RNF170, E3 ubiquitin-protein ligase RNF170 in Sus scrofa

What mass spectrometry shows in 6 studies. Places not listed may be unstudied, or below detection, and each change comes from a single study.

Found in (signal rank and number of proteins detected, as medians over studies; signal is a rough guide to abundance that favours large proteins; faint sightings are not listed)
pancreas | #3300 of 6900 (1 study)
duodenum | #2400 of 3500 (1 study)
liver | #3100 of 5600 (1 study)
pancreatic ductal organoids | #5400 of 8300 (1 study)

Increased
240 days vs 60 days of age — backfat of Ningxiang barrow pigs — 1.4x (n=3)
360 days vs 60 days of age — backfat of Ningxiang barrow pigs — 1.3x (n=3)
6 months vs 0 months old, small-body Lijiang pigs — longissimus dorsi muscle of small-body Lijiang pigs — 1.7x (n=3)